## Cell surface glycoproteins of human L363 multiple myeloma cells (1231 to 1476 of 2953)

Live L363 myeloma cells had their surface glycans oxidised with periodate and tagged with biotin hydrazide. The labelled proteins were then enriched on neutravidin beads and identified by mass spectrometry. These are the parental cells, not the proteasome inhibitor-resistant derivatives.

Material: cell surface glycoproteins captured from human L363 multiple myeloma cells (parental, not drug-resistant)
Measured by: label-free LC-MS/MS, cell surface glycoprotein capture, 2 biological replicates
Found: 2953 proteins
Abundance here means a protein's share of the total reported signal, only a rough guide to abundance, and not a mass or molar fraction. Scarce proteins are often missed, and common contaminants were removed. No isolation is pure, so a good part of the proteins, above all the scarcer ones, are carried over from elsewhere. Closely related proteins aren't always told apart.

EDC4 (Enhancer of mRNA-decapping protein 4): 54 ppm; URB1 (Nucleolar pre-ribosomal-associated protein 1): 54 ppm; ICOSLG (ICOS ligand): 54 ppm; DNMT1 (DNA (cytosine-5)-methyltransferase 1): 54 ppm; FASTKD5 (FAST kinase domain-containing protein 5, mitochondrial): 54 ppm; NKAP/NKAPL (NF-kappa-B-activating protein): 54 ppm; UTP6 (U3 small nucleolar RNA-associated protein 6 homolog): 54 ppm; ALDH5A1 (Succinate-semialdehyde dehydrogenase, mitochondrial): 54 ppm; GRWD1 (Glutamate-rich WD repeat-containing protein 1): 54 ppm; FABP5 (Fatty acid-binding protein 5): 54 ppm; SUCLG2 (Succinate--CoA ligase [GDP-forming] subunit beta, mitochondrial): 54 ppm; NDUFB11 (NADH dehydrogenase [ubiquinone] 1 beta subcomplex subunit 11, mitochondrial): 54 ppm; SLC39A7 (Zinc transporter SLC39A7): 53 ppm; RABL3 (Rab-like protein 3): 53 ppm; G3BP2 (Ras GTPase-activating protein-binding protein 2): 53 ppm; PNPT1 (Polyribonucleotide nucleotidyltransferase 1, mitochondrial): 53 ppm; SNX18 (Sorting nexin-18): 53 ppm; GFM1 (Elongation factor G, mitochondrial): 53 ppm; PIGS (GPI-anchor transamidase component PIGS): 53 ppm; SRCAP (Helicase SRCAP): 52 ppm; DIS3 (Exosome complex exonuclease RRP44): 52 ppm; MLEC (Malectin): 52 ppm; LAP3 (Cytosol aminopeptidase): 52 ppm; SRRT (Serrate RNA effector molecule homolog): 52 ppm; ACADSB (Short/branched chain specific acyl-CoA dehydrogenase, mitochondrial): 52 ppm; TRIM47 (E3 ubiquitin-protein ligase TRIM47): 52 ppm; RELL1 (RELT-like protein 1): 52 ppm; POLR1A (DNA-directed RNA polymerase I subunit RPA1): 52 ppm.
GMFG (Glia maturation factor gamma): 52 ppm; HNRNPH3 (Heterogeneous nuclear ribonucleoprotein H3): 52 ppm; LMNB2 (Lamin-B2): 52 ppm; AHCTF1 (Protein ELYS): 52 ppm; ANXA2/ANXA2P2 (Annexin A2): 52 ppm; SSBP1 (Single-stranded DNA-binding protein, mitochondrial): 51 ppm; SDHB (Succinate dehydrogenase [ubiquinone] iron-sulfur subunit, mitochondrial): 51 ppm; LGALS3 (Galectin-3): 51 ppm; EHD4 (EH domain-containing protein 4): 51 ppm; MGST3 (Glutathione S-transferase 3, mitochondrial): 51 ppm; TM9SF2 (Transmembrane 9 superfamily member 2): 51 ppm; RDH11 (Retinol dehydrogenase 11): 51 ppm; EMP3 (Epithelial membrane protein 3): 51 ppm; VPS13A (Intermembrane lipid transfer protein VPS13A): 51 ppm; ANXA7 (Annexin A7): 51 ppm; CNTN5 (Contactin-5): 51 ppm; ACTR3 (Actin-related protein 3): 51 ppm; PRP4K (Serine/threonine-protein kinase PRP4 homolog): 51 ppm; NDUFV2 (NADH dehydrogenase [ubiquinone] flavoprotein 2, mitochondrial): 51 ppm; VSTM4 (V-set and transmembrane domain-containing protein 4): 50 ppm; TFB2M (Dimethyladenosine transferase 2, mitochondrial): 50 ppm; WASHC4 (WASH complex subunit 4): 50 ppm; FASTKD1 (FAST kinase domain-containing protein 1, mitochondrial): 50 ppm; ATXN10 (Ataxin-10): 50 ppm; LPCAT3 (Lysophospholipid acyltransferase 5): 50 ppm; CHMP2A (Charged multivesicular body protein 2a): 50 ppm; SRSF6 (Serine/arginine-rich splicing factor 6): 50 ppm; SRSF7 (Serine/arginine-rich splicing factor 7): 50 ppm.
LRBA (Lipopolysaccharide-responsive and beige-like anchor protein): 50 ppm; VPS4B (Vacuolar protein sorting-associated protein 4B): 50 ppm; LAX1 (Lymphocyte transmembrane adapter 1): 50 ppm; SMPD4 (Sphingomyelin phosphodiesterase 4): 49 ppm; SF3A3 (Splicing factor 3A subunit 3): 49 ppm; TMX3 (Protein disulfide-isomerase TMX3): 49 ppm; PLOD1 (Procollagen-lysine,2-oxoglutarate 5-dioxygenase 1): 49 ppm; STEAP3 (Metalloreductase STEAP3): 49 ppm; GET3 (ATPase GET3): 49 ppm; TESC (Calcineurin B homologous protein 3): 49 ppm; TSPO (Translocator protein): 49 ppm; MEF2D (Myocyte-specific enhancer factor 2D): 49 ppm; MAPRE1 (Microtubule-associated protein RP/EB family member 1): 49 ppm; PSMA5 (Proteasome subunit alpha type-5): 48 ppm; NUDC (Nuclear migration protein nudC): 48 ppm; ATXN2L (Ataxin-2-like protein): 48 ppm; SF3B2 (Splicing factor 3B subunit 2): 48 ppm; LAMP5 (Lysosome-associated membrane glycoprotein 5): 48 ppm; TFAM (Transcription factor A, mitochondrial): 48 ppm; PPM1L (Protein phosphatase 1L): 48 ppm; BZW2 (eIF5-mimic protein 1): 48 ppm; WDR33 (pre-mRNA 3' end processing protein WDR33): 48 ppm; EDEM3 (ER degradation-enhancing alpha-mannosidase-like protein 3): 48 ppm; NECTIN2 (Nectin-2): 48 ppm; DYNC1LI1 (Cytoplasmic dynein 1 light intermediate chain 1): 47 ppm; SCD5 (Stearoyl-CoA desaturase 5): 47 ppm; PTPN1 (Tyrosine-protein phosphatase non-receptor type 1): 47 ppm; ANO5 (Anoctamin-5): 47 ppm.
TOR3A (Torsin-3A): 47 ppm; APOOL (MICOS complex subunit MIC27): 47 ppm; JAG1 (Protein jagged-1): 47 ppm; MBOAT7 (Membrane-bound acylglycerophosphatidylinositol O-acyltransferase MBOAT7): 47 ppm; LYPLA1 (Acyl-protein thioesterase 1): 47 ppm; BLTP1 (Bridge-like lipid transfer protein family member 1): 47 ppm; UBE3C (Ubiquitin-protein ligase E3C): 47 ppm; MDN1 (Midasin): 47 ppm; DNAJC11 (DnaJ homolog subfamily C member 11): 47 ppm; RPA1 (Replication protein A 70 kDa DNA-binding subunit): 47 ppm; ATP5F1D (ATP synthase F(1) complex subunit delta, mitochondrial): 47 ppm; EIF2B5 (Translation initiation factor eIF2B subunit epsilon): 47 ppm; TPM3 (Tropomyosin alpha-3 chain): 46 ppm; DPYSL2 (Dihydropyrimidinase-related protein 2): 46 ppm; SLC25A22 (Mitochondrial glutamate carrier 1): 46 ppm; SLC7A11 (Cystine/glutamate transporter): 46 ppm; HPRT1 (Hypoxanthine-guanine phosphoribosyltransferase): 46 ppm; SEPTIN2 (Septin-2): 46 ppm; TSG101 (Tumor susceptibility gene 101 protein): 46 ppm; RCN1 (Reticulocalbin-1): 46 ppm; GLRX3 (Glutaredoxin-3): 46 ppm; G3BP1 (Ras GTPase-activating protein-binding protein 1): 46 ppm; LETM1 (Mitochondrial proton/calcium exchanger protein): 46 ppm; DDX23 (Probable ATP-dependent RNA helicase DDX23): 46 ppm; ANP32E (Acidic leucine-rich nuclear phosphoprotein 32 family member E): 46 ppm; RCC2 (Protein RCC2): 46 ppm; ATP2C1 (Calcium-transporting ATPase type 2C member 1): 46 ppm; PSME2 (Proteasome activator complex subunit 2): 46 ppm.
MLH1 (DNA mismatch repair protein Mlh1): 46 ppm; KIF2A (Kinesin-like protein KIF2A): 46 ppm; MON2 (Protein MON2 homolog): 46 ppm; HIBCH (3-hydroxyisobutyryl-CoA hydrolase, mitochondrial): 45 ppm; EML4 (Echinoderm microtubule-associated protein-like 4): 45 ppm; EMC7 (Endoplasmic reticulum membrane protein complex subunit 7): 45 ppm; UBIAD1 (UbiA prenyltransferase domain-containing protein 1): 45 ppm; PLXNB1 (Plexin-B1): 45 ppm; MAN1A2 (Mannosyl-oligosaccharide 1,2-alpha-mannosidase IB): 45 ppm; LPCAT1 (Lysophosphatidylcholine acyltransferase 1): 45 ppm; YWHAB (14-3-3 protein beta/alpha): 45 ppm; MVP (Major vault protein): 45 ppm; AAAS (Aladin): 45 ppm; MRPL47 (Large ribosomal subunit protein uL29m): 45 ppm; SRP9 (Signal recognition particle 9 kDa protein): 45 ppm; HACD2 (Very-long-chain (3R)-3-hydroxyacyl-CoA dehydratase 2): 45 ppm; ACVR1 (Activin receptor type-1): 44 ppm; PITRM1 (Presequence protease, mitochondrial): 44 ppm; TBRG4 (FAST kinase domain-containing protein 4): 44 ppm; DDB1 (DNA damage-binding protein 1): 44 ppm; MRPS35 (Small ribosomal subunit protein mS35): 44 ppm; BAG2 (BAG family molecular chaperone regulator 2): 44 ppm; TM9SF1 (Transmembrane 9 superfamily member 1): 44 ppm; AP3S1 (AP-3 complex subunit sigma-1): 44 ppm; SF3B6 (Splicing factor 3B subunit 6): 44 ppm; SEMA3C (Semaphorin-3C): 44 ppm; RHOG (Rho-related GTP-binding protein RhoG): 44 ppm; ATL2 (Atlastin-2): 43 ppm.
TM9SF4 (Transmembrane 9 superfamily member 4): 43 ppm; STAT3 (Signal transducer and activator of transcription 3): 43 ppm; RAB3D (Ras-related protein Rab-3D): 43 ppm; MRPL50 (Large ribosomal subunit protein mL50): 43 ppm; MAP2K1 (Dual specificity mitogen-activated protein kinase kinase 1): 43 ppm; ERLEC1 (Endoplasmic reticulum lectin 1): 43 ppm; B4GALT3 (Beta-1,4-galactosyltransferase 3): 43 ppm; GSTO1 (Glutathione S-transferase omega-1): 43 ppm; VAPA (Vesicle-associated membrane protein-associated protein A): 43 ppm; POLR1C (DNA-directed RNA polymerases I and III subunit RPAC1): 43 ppm; MYO1F (Unconventional myosin-If): 43 ppm; ADRB2 (Beta-2 adrenergic receptor): 43 ppm; CSNK2A2 (Casein kinase II subunit alpha'): 43 ppm; STAT2 (Signal transducer and activator of transcription 2): 42 ppm; RAF1 (RAF proto-oncogene serine/threonine-protein kinase): 42 ppm; MAN1A1 (Mannosyl-oligosaccharide 1,2-alpha-mannosidase IA): 42 ppm; PSMD10 (26S proteasome non-ATPase regulatory subunit 10): 42 ppm; RALA (Ras-related protein Ral-A): 42 ppm; NPC1 (NPC intracellular cholesterol transporter 1): 42 ppm; RFC2 (Replication factor C subunit 2): 42 ppm; RHOA (Transforming protein RhoA): 42 ppm; CDK2 (Cyclin-dependent kinase 2): 42 ppm; LUC7L3 (Luc7-like protein 3): 42 ppm; EIF5B (Eukaryotic translation initiation factor 5B): 42 ppm; HIP1R (Huntingtin-interacting protein 1-related protein): 42 ppm; PDHX (Pyruvate dehydrogenase protein X component, mitochondrial): 42 ppm; RPS19 (Small ribosomal subunit protein eS19): 42 ppm; C2CD5 (C2 domain-containing protein 5): 42 ppm.
FLAD1 (FAD synthase): 42 ppm; L2HGDH (L-2-hydroxyglutarate dehydrogenase, mitochondrial): 42 ppm; COPS2 (COP9 signalosome complex subunit 2): 42 ppm; RFC3 (Replication factor C subunit 3): 41 ppm; OSBPL8 (Oxysterol-binding protein-related protein 8): 41 ppm; COX7A2 (Cytochrome c oxidase subunit 7A2, mitochondrial): 41 ppm; SPCS1 (Signal peptidase complex subunit 1): 41 ppm; CAV1 (Caveolin-1): 41 ppm; H2AZ2/H2AZ1 (Histone H2A.V): 41 ppm; ZFR (Zinc finger RNA-binding protein): 41 ppm; TRA2B (Transformer-2 protein homolog beta): 41 ppm; EIF2A (Eukaryotic translation initiation factor 2A): 41 ppm; LILRB4 (Leukocyte immunoglobulin-like receptor subfamily B member 4): 41 ppm; ALYREF (THO complex subunit 4): 41 ppm; MEPCE (7SK snRNA methylphosphate capping enzyme): 41 ppm; DNAJB6 (DnaJ homolog subfamily B member 6): 41 ppm; TMCO1 (Calcium load-activated calcium channel): 41 ppm; SMARCA2 (SWI/SNF-related matrix-associated actin-dependent regulator of chromatin subfamily A member 2): 41 ppm; SNRPA1 (U2 small nuclear ribonucleoprotein A'): 41 ppm; DCXR (L-xylulose reductase): 41 ppm; TAMM41 (Phosphatidate cytidylyltransferase, mitochondrial): 41 ppm; INTS1 (Integrator complex subunit 1): 41 ppm; KTN1 (Kinectin): 41 ppm; NDUFB3 (NADH dehydrogenase [ubiquinone] 1 beta subcomplex subunit 3): 41 ppm; IL17RA (Interleukin-17 receptor A): 40 ppm; DYNLL1 (Dynein light chain 1, cytoplasmic): 40 ppm; SEC63 (Translocation protein SEC63 homolog): 40 ppm; CDC37 (Hsp90 co-chaperone Cdc37): 40 ppm.
RAB29 (Ras-related protein Rab-7L1): 40 ppm; CTR9 (RNA polymerase-associated protein CTR9 homolog): 40 ppm; YBX1 (Y-box-binding protein 1): 40 ppm; RAE1 (mRNA export factor RAE1): 40 ppm; YIPF3 (Protein YIPF3): 40 ppm; RBMX (RNA-binding motif protein, X chromosome): 40 ppm; TOR1A (Torsin-1A): 40 ppm; ABHD14B (Putative protein-lysine deacylase ABHD14B): 40 ppm; STIM1 (Stromal interaction molecule 1): 40 ppm; SNU13 (NHP2-like protein 1): 40 ppm; SERBP1 (SERPINE1 mRNA-binding protein 1): 40 ppm; STK26 (Serine/threonine-protein kinase 26): 40 ppm; RFT1 (Man(5)GlcNAc(2)-PP-dolichol translocation protein RFT1): 40 ppm; TMEM126A (Transmembrane protein 126A): 40 ppm; PDS5A (Sister chromatid cohesion protein PDS5 homolog A): 39 ppm; SMARCD2 (SWI/SNF-related matrix-associated actin-dependent regulator of chromatin subfamily D member 2): 39 ppm; POP4 (Ribonuclease P protein subunit p29): 39 ppm; TARDBP (TAR DNA-binding protein 43): 39 ppm; S100A11 (Protein S100-A11): 39 ppm; RAB3GAP1 (Rab3 GTPase-activating protein catalytic subunit): 39 ppm; SLC25A15 (Mitochondrial ornithine transporter 1): 39 ppm; LAIR1 (Leukocyte-associated immunoglobulin-like receptor 1): 39 ppm; PEG10 (Retrotransposon-derived protein PEG10): 39 ppm; SCRIB (Protein scribble homolog): 39 ppm; MSH6 (DNA mismatch repair protein Msh6): 39 ppm; MYO1C (Unconventional myosin-Ic): 39 ppm; BCLAF1 (Bcl-2-associated transcription factor 1): 39 ppm; KDELR2 (ER lumen protein-retaining receptor 2): 39 ppm.
AP1G1 (AP-1 complex subunit gamma-1): 39 ppm; HDHD5 (Haloacid dehalogenase-like hydrolase domain-containing 5): 38 ppm; SRSF1 (Serine/arginine-rich splicing factor 1): 38 ppm; CNP (2',3'-cyclic-nucleotide 3'-phosphodiesterase): 38 ppm; SMC5 (Structural maintenance of chromosomes protein 5): 38 ppm; RCC1 (Regulator of chromosome condensation): 38 ppm; UBA5 (Ubiquitin-like modifier-activating enzyme 5): 38 ppm; MFN2 (Mitofusin-2): 38 ppm; UTP18 (U3 small nucleolar RNA-associated protein 18 homolog): 38 ppm; MRPL58 (Large ribosomal subunit protein mL62): 38 ppm; MRPL41 (Large ribosomal subunit protein mL41): 38 ppm; MTPN (Myotrophin): 38 ppm; MRPS9 (Small ribosomal subunit protein uS9m): 38 ppm; ARF6 (ADP-ribosylation factor 6): 38 ppm; DIDO1 (Death-inducer obliterator 1): 38 ppm; TBL3 (Transducin beta-like protein 3): 37 ppm; FRYL (Protein furry homolog-like): 37 ppm; CUL1 (Cullin-1): 37 ppm; IKZF1 (DNA-binding protein Ikaros): 37 ppm; NDUFA2 (NADH dehydrogenase [ubiquinone] 1 alpha subcomplex subunit 2): 37 ppm; HSPA4 (Heat shock 70 kDa protein 4): 37 ppm; SKIC8 (Superkiller complex protein 8): 37 ppm.